Title: UBA domain-containing protein (UBAP2L), Felis catus

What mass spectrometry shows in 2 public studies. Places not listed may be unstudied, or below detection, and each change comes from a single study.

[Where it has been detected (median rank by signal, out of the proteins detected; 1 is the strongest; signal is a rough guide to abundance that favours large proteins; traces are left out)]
- blood serum: no. 960 of 1600 (1 study)
- renal medulla: no. 1200 of 2400 (1 study)
- renal cortex: no. 1400 of 2600 (1 study)